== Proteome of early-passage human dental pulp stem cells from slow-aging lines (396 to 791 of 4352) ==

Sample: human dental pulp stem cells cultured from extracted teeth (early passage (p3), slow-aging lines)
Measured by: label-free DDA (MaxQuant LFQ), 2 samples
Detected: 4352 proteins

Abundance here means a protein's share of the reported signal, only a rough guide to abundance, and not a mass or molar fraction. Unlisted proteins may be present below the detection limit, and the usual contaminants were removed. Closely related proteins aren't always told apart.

Thioredoxin-like protein 1 (TXNL1): 320 ppm; Eukaryotic translation initiation factor 4H (EIF4H): 320 ppm; Arginine--tRNA ligase, cytoplasmic (RARS1): 320 ppm; Importin-7 (IPO7): 320 ppm; N-acetyl-D-glucosamine kinase (NAGK): 310 ppm; Matrin-3 (MATR3): 310 ppm; 182 kDa tankyrase-1-binding protein (TNKS1BP1): 310 ppm; Eukaryotic peptide chain release factor GTP-binding subunit ERF3A (GSPT1): 310 ppm; Guanine nucleotide-binding protein G(I)/G(S)/G(T) subunit beta-1 (GNB1): 310 ppm; Large ribosomal subunit protein uL22 (RPL17): 310 ppm; 26S proteasome regulatory subunit 8 (PSMC5): 310 ppm; Proteasome activator complex subunit 2 (PSME2): 310 ppm; DNA damage-binding protein 1 (DDB1): 310 ppm; Microtubule-actin cross-linking factor 1, isoforms 1/2/3/4/5 (MACF1): 310 ppm; Cytochrome b-c1 complex subunit 1, mitochondrial (UQCRC1): 310 ppm.
Heat shock protein 105 kDa (HSPH1): 310 ppm; Valine--tRNA ligase (VARS1): 310 ppm; UTP--glucose-1-phosphate uridylyltransferase (UGP2): 310 ppm; Lupus La protein (SSB): 310 ppm; Ras-related protein Rab-1A (RAB1A): 300 ppm; Tropomodulin-3 (TMOD3): 300 ppm; Ornithine aminotransferase, mitochondrial (OAT): 300 ppm; Leucine-rich PPR motif-containing protein, mitochondrial (LRPPRC): 300 ppm; Probable E3 ubiquitin-protein ligase HERC4 (HERC4): 300 ppm; Guanine nucleotide-binding protein G(i) subunit alpha-2 (GNAI2): 300 ppm; Ran GTPase-activating protein 1 (RANGAP1): 300 ppm; Lipoma-preferred partner (LPP): 300 ppm; Coatomer subunit beta (COPB1): 300 ppm; Fermitin family homolog 2 (FERMT2): 300 ppm; Peroxisomal multifunctional enzyme type 2 (HSD17B4): 300 ppm.
Adenosylhomocysteinase (AHCY): 300 ppm; Threonine--tRNA ligase 1, cytoplasmic (TARS1): 300 ppm; Large ribosomal subunit protein uL1 (RPL10A): 300 ppm; cGMP-specific 3',5'-cyclic phosphodiesterase (PDE5A): 300 ppm; Prohibitin 1 (PHB1): 290 ppm; Aldo-keto reductase family 1 member A1 (AKR1A1): 290 ppm; Jupiter microtubule associated homolog 1 (JPT1): 290 ppm; V-type proton ATPase catalytic subunit A (ATP6V1A): 290 ppm; Exportin-1 (XPO1): 290 ppm; Cytoplasmic dynein 1 intermediate chain 2 (DYNC1I2): 290 ppm; Acidic leucine-rich nuclear phosphoprotein 32 family member B (ANP32B): 290 ppm; Large ribosomal subunit protein eL20 (RPL18A): 290 ppm; Large ribosomal subunit protein eL22 (RPL22): 290 ppm; Large ribosomal subunit protein uL2 (RPL8): 290 ppm; Translationally-controlled tumor protein (TPT1): 290 ppm.
26S proteasome non-ATPase regulatory subunit 7 (PSMD7): 290 ppm; Myosin-10 (MYH10): 290 ppm; Heterogeneous nuclear ribonucleoprotein L (HNRNPL): 290 ppm; Large ribosomal subunit protein uL14 (RPL23): 280 ppm; Very long-chain specific acyl-CoA dehydrogenase, mitochondrial (ACADVL): 280 ppm; Interleukin enhancer-binding factor 2 (ILF2): 280 ppm; Extended synaptotagmin-1 (ESYT1): 280 ppm; Peptidyl-prolyl cis-trans isomerase FKBP3 (FKBP3): 280 ppm; 6-phosphogluconolactonase (PGLS): 280 ppm; Ezrin (EZR): 280 ppm; Interleukin enhancer-binding factor 3 (ILF3): 280 ppm; 1,4-alpha-glucan-branching enzyme (GBE1): 280 ppm; Histone H3-7 (H3-7): 280 ppm; Protein S100-A13 (S100A13): 280 ppm; Small ribosomal subunit protein eS10 (RPS10/RPS10P5): 280 ppm.
Far upstream element-binding protein 2 (KHSRP): 280 ppm; 14-3-3 protein eta (YWHAH): 280 ppm; AP-2 complex subunit alpha-1 (AP2A1): 280 ppm; Leukotriene A-4 hydrolase (LTA4H): 280 ppm; Small ribosomal subunit protein uS17 (RPS11): 280 ppm; CD109 antigen (CD109): 280 ppm; Histone H2B type 2-E (H2BC21/H2BC3/H2BC17/…): 270 ppm; Small ribosomal subunit protein uS10 (RPS20): 270 ppm; ATP-dependent RNA helicase DDX1 (DDX1): 270 ppm; Large ribosomal subunit protein eL27 (RPL27): 270 ppm; Large ribosomal subunit protein eL13 (RPL13): 270 ppm; Citrate synthase, mitochondrial (CS): 270 ppm; Cathepsin D (CTSD): 270 ppm; Isocitrate dehydrogenase [NADP], mitochondrial (IDH2): 270 ppm; Serine-threonine kinase receptor-associated protein (STRAP): 270 ppm.
Phosphoserine aminotransferase (PSAT1): 270 ppm; Eukaryotic translation initiation factor 3 subunit I (EIF3I): 270 ppm; RNA-splicing ligase RtcB homolog (RTCB): 270 ppm; Large ribosomal subunit protein uL15 (RPL27A): 270 ppm; Hepatoma-derived growth factor (HDGF): 260 ppm; 26S proteasome non-ATPase regulatory subunit 1 (PSMD1): 260 ppm; DNA repair nuclease/redox regulator APEX1 (APEX1): 260 ppm; Nucleosome assembly protein 1-like 4 (NAP1L4): 260 ppm; Acetyl-CoA acetyltransferase, cytosolic (ACAT2): 260 ppm; Ubiquitin-conjugating enzyme E2 L3 (UBE2L3): 260 ppm; Ras-related C3 botulinum toxin substrate 1 (RAC1/RAC3): 260 ppm; Cytosolic non-specific dipeptidase (CNDP2): 260 ppm; Calcyclin-binding protein (CACYBP): 260 ppm; Ubiquitin-conjugating enzyme E2 N (UBE2N/UBE2NL): 260 ppm; Protein flightless-1 homolog (FLII): 260 ppm.
Serpin B6 (SERPINB6): 260 ppm; Endoplasmic reticulum resident protein 44 (ERP44): 260 ppm; Exportin-2 (CSE1L): 260 ppm; Dihydrolipoyllysine-residue succinyltransferase component of 2-oxoglutarate dehydrogenase complex, mitochondrial (DLST): 260 ppm; Actin-related protein 2/3 complex subunit 5 (ARPC5): 260 ppm; Importin subunit alpha-4 (KPNA3): 260 ppm; Kinesin light chain (KLC1): 260 ppm; Large ribosomal subunit protein eL15 (RPL15): 260 ppm; Hsc70-interacting protein (ST13/ST13P4/ST13P5): 260 ppm; BAG family molecular chaperone regulator 2 (BAG2): 260 ppm; Prosaposin (PSAP): 260 ppm; SERPINE1 mRNA-binding protein 1 (SERBP1): 260 ppm; Dipeptidyl peptidase 3 (DPP3): 260 ppm; Myosin-14 (MYH14): 250 ppm; Ubiquitin thioesterase OTUB1 (OTUB1): 250 ppm.
Prostaglandin E synthase 3 (PTGES3): 250 ppm; Histidine--tRNA ligase, cytoplasmic (HARS1): 250 ppm; Platelet-activating factor acetylhydrolase IB subunit beta (PAFAH1B1): 250 ppm; Thyroid receptor-interacting protein 6 (TRIP6): 250 ppm; Utrophin (UTRN): 250 ppm; Caprin-1 (CAPRIN1): 250 ppm; Tubulin-specific chaperone A (TBCA): 250 ppm; Long-chain-fatty-acid--CoA ligase 4 (ACSL4): 250 ppm; Aconitate hydratase, mitochondrial (ACO2): 250 ppm; Splicing factor 3B subunit 3 (SF3B3): 250 ppm; Proteasome subunit alpha type-6 (PSMA6): 250 ppm; Importin subunit alpha-3 (KPNA4): 240 ppm; Persulfide dioxygenase ETHE1, mitochondrial (ETHE1): 240 ppm; Small ribosomal subunit protein uS7 (RPS5): 240 ppm; Myeloid-derived growth factor (MYDGF): 240 ppm.
Large ribosomal subunit protein eL14 (RPL14): 240 ppm; Stalled ribosome sensor GCN1 (GCN1): 240 ppm; Glyoxylate reductase/hydroxypyruvate reductase (GRHPR): 240 ppm; Cystatin-B (CSTB): 240 ppm; Gremlin-1 (GREM1): 230 ppm; Trifunctional enzyme subunit beta, mitochondrial (HADHB): 230 ppm; E3 ubiquitin-protein ligase UBR4 (UBR4): 230 ppm; Microtubule-associated protein RP/EB family member 1 (MAPRE1): 230 ppm; Adenylate kinase isoenzyme 1 (AK1): 230 ppm; RuvB-like 2 (RUVBL2): 230 ppm; Acyl-CoA-binding protein (DBI): 230 ppm; Annexin A4 (ANXA4): 230 ppm; Calcium/calmodulin-dependent protein kinase type II subunit delta (CAMK2D): 230 ppm; Proteasome subunit alpha type-5 (PSMA5): 230 ppm; NADH-ubiquinone oxidoreductase 75 kDa subunit, mitochondrial (NDUFS1): 230 ppm.
Large ribosomal subunit protein uL23 (RPL23A): 230 ppm; ATP-dependent 6-phosphofructokinase, liver type (PFKL): 230 ppm; Small ribosomal subunit protein uS8 (RPS15A): 230 ppm; Adenylosuccinate synthetase isozyme 2 (ADSS2): 230 ppm; Trifunctional purine biosynthetic protein adenosine-3 (GART): 230 ppm; Fumarate hydratase, mitochondrial (FH): 230 ppm; Bifunctional 3'-phosphoadenosine 5'-phosphosulfate synthase 2 (PAPSS2): 230 ppm; Leucine-rich repeat-containing protein 59 (LRRC59): 230 ppm; Ankycorbin (RAI14): 230 ppm; Catechol O-methyltransferase (COMT): 230 ppm; Serine/arginine-rich splicing factor 1 (SRSF1): 230 ppm; Beta-actin-like protein 2 (ACTBL2): 230 ppm; Ras GTPase-activating protein-binding protein 1 (G3BP1): 230 ppm; BTB/POZ domain-containing protein KCTD12 (KCTD12): 230 ppm; LIX1-like protein (LIX1L): 230 ppm.
Eukaryotic translation initiation factor 3 subunit L (EIF3L): 220 ppm; Coronin-1B (CORO1B): 220 ppm; Thioredoxin domain-containing protein 17 (TXNDC17): 220 ppm; Eukaryotic peptide chain release factor subunit 1 (ETF1): 220 ppm; Ubiquitin-like modifier-activating enzyme 6 (UBA6): 220 ppm; Nascent polypeptide-associated complex subunit alpha, muscle-specific form (NACA): 220 ppm; Prostaglandin reductase 1 (PTGR1): 220 ppm; Ribosome maturation protein SBDS (SBDS): 220 ppm; Elongin-B (ELOB): 220 ppm; Small ribosomal subunit protein eS25 (RPS25): 220 ppm; Annexin A7 (ANXA7): 220 ppm; Enoyl-CoA hydratase, mitochondrial (ECHS1): 220 ppm; General vesicular transport factor p115 (USO1): 220 ppm; ATP-dependent 6-phosphofructokinase, platelet type (PFKP): 220 ppm; Tubulin beta-2B chain (TUBB2B): 220 ppm.
Small ribosomal subunit protein eS21 (RPS21): 220 ppm; Nuclear mitotic apparatus protein 1 (NUMA1): 220 ppm; Phenylalanine--tRNA ligase beta subunit (FARSB): 220 ppm; Ubiquitin carboxyl-terminal hydrolase 14 (USP14): 210 ppm; Probable ATP-dependent RNA helicase DDX5 (DDX5): 210 ppm; Tyrosine--tRNA ligase, cytoplasmic (YARS1): 210 ppm; Ankyrin repeat domain-containing protein 13A (ANKRD13A): 210 ppm; Alpha-aminoadipic semialdehyde dehydrogenase (ALDH7A1): 210 ppm; Prolyl 3-hydroxylase 1 (P3H1): 210 ppm; Obg-like ATPase 1 (OLA1): 210 ppm; Transportin-1 (TNPO1): 210 ppm; Ras-related protein Rab-11B (RAB11B/RAB11A): 210 ppm; Small nuclear ribonucleoprotein Sm D3 (SNRPD3): 210 ppm; CAP-Gly domain-containing linker protein 1 (CLIP1): 210 ppm; Dystonin (DST): 210 ppm.
Actin-related protein 2/3 complex subunit 3 (ARPC3): 210 ppm; Tropomyosin 2 (TPM2): 210 ppm; 26S proteasome non-ATPase regulatory subunit 3 (PSMD3): 210 ppm; Small ribosomal subunit protein uS13 (RPS18): 210 ppm; PDZ and LIM domain protein 4 (PDLIM4): 210 ppm; Ras-related protein Rab-7a (RAB7A): 210 ppm; Glutathione reductase, mitochondrial (GSR): 210 ppm; Serine hydroxymethyltransferase, mitochondrial (SHMT2): 210 ppm; Cold shock domain-containing protein E1 (CSDE1): 210 ppm; 26S proteasome non-ATPase regulatory subunit 4 (PSMD4): 210 ppm; Glutamine--tRNA ligase (QARS1): 210 ppm; Cofilin-2 (CFL2): 210 ppm; Fructose-bisphosphate aldolase C (ALDOC): 200 ppm; 26S proteasome regulatory subunit 4 (PSMC1): 200 ppm; Mesencephalic astrocyte-derived neurotrophic factor (MANF): 200 ppm.
Sodium/potassium-transporting ATPase subunit alpha-1 (ATP1A1): 200 ppm; Ubiquitin-fold modifier 1 (UFM1): 200 ppm; Xaa-Pro aminopeptidase 1 (XPNPEP1): 200 ppm; Small ribosomal subunit protein eS6 (RPS6): 200 ppm; Biliverdin reductase A (BLVRA): 200 ppm; Proteasome subunit alpha type-2 (PSMA2): 200 ppm; Isocitrate dehydrogenase [NADP] cytoplasmic (IDH1): 200 ppm; Dolichyl-diphosphooligosaccharide--protein glycosyltransferase subunit 2 (RPN2): 200 ppm; Vesicle-fusing ATPase (NSF): 200 ppm; Platelet-activating factor acetylhydrolase IB subunit alpha2 (PAFAH1B2): 200 ppm; Matrix-remodeling-associated protein 5 (MXRA5): 200 ppm; Eukaryotic translation initiation factor 6 (EIF6): 200 ppm; Protein transport protein Sec24D (SEC24D): 200 ppm; Ubiquitin-conjugating enzyme E2 variant 1 (UBE2V1): 200 ppm; Cysteine--tRNA ligase, cytoplasmic (CARS1): 200 ppm.
Splicing factor U2AF 65 kDa subunit (U2AF2): 200 ppm; Peptidyl-prolyl cis-trans isomerase FKBP1A (FKBP1A): 200 ppm; Methionine--tRNA ligase, cytoplasmic (MARS1): 200 ppm; Rab GDP dissociation inhibitor alpha (GDI1): 190 ppm; Adenosine kinase (ADK): 190 ppm; Lactoylglutathione lyase (GLO1): 190 ppm; ATP-binding cassette sub-family A member 13 (ABCA13): 190 ppm; Small ribosomal subunit protein uS11 (RPS14): 190 ppm; Proteasome subunit beta type-1 (PSMB1): 190 ppm; Nucleobindin-1 (NUCB1): 190 ppm; 26S proteasome non-ATPase regulatory subunit 5 (PSMD5): 190 ppm; ADP/ATP translocase 3 (SLC25A6): 190 ppm; 26S proteasome non-ATPase regulatory subunit 12 (PSMD12): 190 ppm; Alpha-adducin (ADD1): 190 ppm; Heterogeneous nuclear ribonucleoprotein F (HNRNPF): 190 ppm.
Asparagine--tRNA ligase, cytoplasmic (NARS1): 190 ppm; N(G),N(G)-dimethylarginine dimethylaminohydrolase 1 (DDAH1): 190 ppm; 3-hydroxyacyl-CoA dehydrogenase type-2 (HSD17B10): 190 ppm; Multifunctional protein CAD (CAD): 190 ppm; Inverted formin-2 (INF2): 190 ppm; Endoplasmic reticulum resident protein 29 (ERP29): 190 ppm; 26S proteasome non-ATPase regulatory subunit 6 (PSMD6): 190 ppm; High mobility group protein HMG-I/HMG-Y (HMGA1): 190 ppm; Cytochrome c oxidase subunit 6B1 (COX6B1): 190 ppm; Large ribosomal subunit protein uL5 (RPL11): 190 ppm; Drebrin-like protein (DBNL): 190 ppm; Osteoclast-stimulating factor 1 (OSTF1): 190 ppm; Regulator of nonsense transcripts 1 (UPF1): 190 ppm; Eukaryotic translation initiation factor 1 (EIF1): 190 ppm; Proteasome subunit alpha type-1 (PSMA1): 190 ppm.
Eukaryotic translation initiation factor 2 subunit 2 (EIF2S2): 190 ppm; ERO1-like protein alpha (ERO1A): 190 ppm; Actin, cytoplasmic 2 (ACTG1): 180 ppm; 26S proteasome regulatory subunit 7 (PSMC2): 180 ppm; Tripeptidyl-peptidase 2 (TPP2): 180 ppm; Cytoplasmic dynein 1 light intermediate chain 1 (DYNC1LI1): 180 ppm; Dihydrolipoyl dehydrogenase, mitochondrial (DLD): 180 ppm; C-Jun-amino-terminal kinase-interacting protein 4 (SPAG9): 180 ppm; Coatomer subunit epsilon (COPE): 180 ppm; HLA class I histocompatibility antigen, A alpha chain (HLA-A): 180 ppm; CTP synthase 1 (CTPS1): 180 ppm; Glutathione S-transferase Mu 3 (GSTM3): 180 ppm; Guanine nucleotide-binding protein G(I)/G(S)/G(T) subunit beta-2 (GNB2): 180 ppm; CD81 antigen (CD81): 180 ppm; Reticulocalbin-2 (RCN2): 180 ppm.
PRKC apoptosis WT1 regulator protein (PAWR): 180 ppm; Tight junction protein 1 (TJP1): 180 ppm; THO complex subunit 2 (THOC2): 180 ppm; Methanethiol oxidase (SELENBP1): 180 ppm; Ribose-phosphate pyrophosphokinase 1 (PRPS1): 180 ppm; Deoxyuridine 5'-triphosphate nucleotidohydrolase, mitochondrial (DUT): 180 ppm; Electron transfer flavoprotein subunit alpha, mitochondrial (ETFA): 180 ppm; Small ribosomal subunit protein eS17 (RPS17): 180 ppm; Transcription factor BTF3 (BTF3): 180 ppm; Peptidyl-prolyl cis-trans isomerase FKBP4 (FKBP4): 180 ppm; 26S proteasome regulatory subunit 6A (PSMC3): 180 ppm; C-type mannose receptor 2 (MRC2): 180 ppm; Eukaryotic translation initiation factor 3 subunit M (EIF3M): 180 ppm; Histone-binding protein RBBP7 (RBBP7): 180 ppm; Nuclear migration protein nudC (NUDC): 180 ppm.
Adapter molecule crk (CRK): 170 ppm; Synaptopodin 2 (SYNPO2): 170 ppm; Protein canopy homolog 2 (CNPY2): 170 ppm; 26S proteasome regulatory subunit 10B (PSMC6): 170 ppm; Cilia- and flagella-associated protein 99 (CFAP99): 170 ppm; Prolyl endopeptidase (PREP): 170 ppm; Cytochrome c (CYCS): 170 ppm; Actin-related protein 2/3 complex subunit 1A (ARPC1A): 170 ppm; Dual specificity mitogen-activated protein kinase kinase 2 (MAP2K2): 170 ppm; Peptidyl-prolyl cis-trans isomerase FKBP9 (FKBP9): 170 ppm; Procollagen C-endopeptidase enhancer 1 (PCOLCE): 170 ppm; Protein phosphatase 1 regulatory subunit 12A (PPP1R12A): 170 ppm; Cytochrome b-c1 complex subunit 2, mitochondrial (UQCRC2): 170 ppm; Delta-1-pyrroline-5-carboxylate synthase (ALDH18A1): 170 ppm; Proteasome subunit alpha type-4 (PSMA4): 170 ppm.
Phosphoglucomutase-1 (PGM1): 170 ppm; Gamma-enolase (ENO2): 170 ppm; Cytosolic acyl coenzyme A thioester hydrolase (ACOT7): 170 ppm; Rap1 GTPase-GDP dissociation stimulator 1 (RAP1GDS1): 170 ppm; Kinectin (KTN1): 170 ppm; NSFL1 cofactor p47 (NSFL1C): 170 ppm; SRC kinase signaling inhibitor 1 (SRCIN1): 170 ppm; Cytoplasmic aconitate hydratase (ACO1): 170 ppm; E3 ubiquitin-protein ligase HUWE1 (HUWE1): 170 ppm; Eukaryotic translation initiation factor 3 subunit C (EIF3C/EIF3CL): 170 ppm; Laminin subunit gamma-1 (LAMC1): 160 ppm; Serine/threonine-protein phosphatase 2A catalytic subunit alpha isoform (PPP2CA): 160 ppm; Lysine--tRNA ligase (KARS1): 160 ppm; UMP-CMP kinase (CMPK1): 160 ppm; Protein transport protein Sec24C (SEC24C): 160 ppm.
Synapse-associated protein 1 (SYAP1): 160 ppm; Eukaryotic translation initiation factor 3 subunit G (EIF3G): 160 ppm; Arf-GAP with GTPase, ANK repeat and PH domain-containing protein 1 (AGAP1): 160 ppm; Xaa-Pro dipeptidase (PEPD): 160 ppm; Eukaryotic translation initiation factor 3 subunit F (EIF3F): 160 ppm; Cytosolic purine 5'-nucleotidase (NT5C2): 160 ppm; Serine/arginine-rich splicing factor 3 (SRSF3): 160 ppm; V-type proton ATPase subunit B, brain isoform (ATP6V1B2): 160 ppm; 26S proteasome non-ATPase regulatory subunit 13 (PSMD13): 160 ppm; Dynamin-1-like protein (DNM1L): 160 ppm; 2,4-dienoyl-CoA reductase [(3E)-enoyl-CoA-producing], mitochondrial (DECR1): 160 ppm; Protein TFG (TFG): 160 ppm; Phostensin (PPP1R18): 160 ppm; Calponin-1 (CNN1): 160 ppm; Serine/threonine-protein kinase PAK 2 (PAK2): 160 ppm.
Heterogeneous nuclear ribonucleoprotein A0 (HNRNPA0): 160 ppm; Glutathione synthetase (GSS): 160 ppm; Signal transducer and activator of transcription 3 (STAT3): 160 ppm; Prohibitin-2 (PHB2): 160 ppm; S-adenosylmethionine synthase isoform type-2 (MAT2A): 160 ppm; Splicing factor 3A subunit 1 (SF3A1): 160 ppm; TAR DNA-binding protein 43 (TARDBP): 160 ppm; Adenosine 5'-monophosphoramidase HINT1 (HINT1): 160 ppm; Lamin-B2 (LMNB2): 160 ppm; Nucleoprotein TPR (TPR): 160 ppm; Copine-3 (CPNE3): 160 ppm; EMILIN-1 (EMILIN1): 160 ppm; Hsp90 co-chaperone Cdc37 (CDC37): 160 ppm; Enhancer of rudimentary homolog (ERH): 160 ppm; Glutaredoxin-3 (GLRX3): 160 ppm.
Phosphoacetylglucosamine mutase (PGM3): 160 ppm; Far upstream element-binding protein 1 (FUBP1): 160 ppm; Leucine--tRNA ligase, cytoplasmic (LARS1): 160 ppm; Eukaryotic translation initiation factor 4 gamma 2 (EIF4G2): 160 ppm; MICOS complex subunit MIC60 (IMMT): 150 ppm; ATP-dependent RNA helicase DHX15 (DHX15): 150 ppm; Erythrocyte membrane protein band 4.1 like 2 (EPB41L2): 150 ppm; Ras-related protein Rab-6A (RAB6A/RAB6B): 150 ppm; Heterogeneous nuclear ribonucleoprotein U-like protein 2 (HNRNPUL2): 150 ppm; Phosphatidylinositol-binding clathrin assembly protein (PICALM): 150 ppm; Serine/threonine-protein phosphatase CPPED1 (CPPED1): 150 ppm; Pre-mRNA-processing factor 19 (PRPF19): 150 ppm; Vasodilator-stimulated phosphoprotein (VASP): 150 ppm; Serine/arginine repetitive matrix protein 2 (SRRM2): 150 ppm; Glia maturation factor beta (GMFB): 150 ppm.
Caveolin-1 (CAV1): 150 ppm; Non-selective voltage-gated ion channel VDAC2 (VDAC2): 150 ppm; Transforming growth factor beta-1-induced transcript 1 protein (TGFB1I1): 150 ppm; Large ribosomal subunit protein uL6 (RPL9): 150 ppm; Asparagine synthetase [glutamine-hydrolyzing] (ASNS): 150 ppm; Large ribosomal subunit protein eL19 (RPL19): 150 ppm; Aminoacyl tRNA synthase complex-interacting multifunctional protein 1 (AIMP1): 150 ppm; Multifunctional procollagen lysine hydroxylase and glycosyltransferase LH3 (PLOD3): 150 ppm; Guanylate-binding protein 1 (GBP1): 150 ppm; SPARC (SPARC): 150 ppm; Probable ATP-dependent RNA helicase DDX6 (DDX6): 150 ppm; 2-oxoglutarate dehydrogenase complex component E1 (OGDH): 150 ppm; A-kinase anchor protein 12 (AKAP12): 150 ppm; Contactin-associated protein 1 (CNTNAP1): 150 ppm; E3 ubiquitin/ISG15 ligase TRIM25 (TRIM25): 140 ppm.
Leucine-rich repeat flightless-interacting protein 1 (LRRFIP1): 140 ppm; Cytochrome b-c1 complex subunit 6, mitochondrial (UQCRH/UQCRHL): 140 ppm; S-adenosylhomocysteine hydrolase-like protein 1 (AHCYL1): 140 ppm; Purine nucleoside phosphorylase (PNP): 140 ppm; Cathepsin Z (CTSZ): 140 ppm; Heterogeneous nuclear ribonucleoprotein A/B (HNRNPAB): 140 ppm; Dolichyl-diphosphooligosaccharide--protein glycosyltransferase 48 kDa subunit (DDOST): 140 ppm; Nexilin (NEXN): 140 ppm; Dynamin-2 (DNM2): 140 ppm; Large ribosomal subunit protein eL29 (RPL29): 140 ppm; Alpha-taxilin (TXLNA): 140 ppm; Ubiquitin-associated protein 2-like (UBAP2L): 140 ppm; Ras GTPase-activating protein 1 (RASA1): 140 ppm; Sorting nexin-1 (SNX1): 140 ppm; S-phase kinase-associated protein 1 (SKP1): 140 ppm.
Eukaryotic translation initiation factor 4B (EIF4B): 140 ppm; 116 kDa U5 small nuclear ribonucleoprotein component (EFTUD2): 140 ppm; Calcium-regulated heat-stable protein 1 (CARHSP1): 140 ppm; Atlastin-3 (ATL3): 140 ppm; Sec1 family domain-containing protein 1 (SCFD1): 140 ppm; COP9 signalosome complex subunit 4 (COPS4): 140 ppm; Proteasome subunit beta type-5 (PSMB5): 140 ppm; Copine-1 (CPNE1): 140 ppm; Large ribosomal subunit protein uL13 (RPL13A): 140 ppm; ADP-ribosylation factor-binding protein GGA3 (GGA3): 140 ppm; Tripeptidyl-peptidase 1 (TPP1): 140 ppm; GTP:AMP phosphotransferase AK3, mitochondrial (AK3): 140 ppm; Small ubiquitin-related modifier 3 (SUMO3): 140 ppm; Large ribosomal subunit protein eL24 (RPL24): 140 ppm; Clathrin light chain A (CLTA): 140 ppm.
Eukaryotic translation initiation factor 4E (EIF4E): 140 ppm; Translin (TSN): 140 ppm; Alpha-parvin (PARVA): 140 ppm; Alpha-soluble NSF attachment protein (NAPA): 140 ppm; Cell division control protein 42 homolog (CDC42): 140 ppm; Catenin delta-1 (CTNND1): 140 ppm.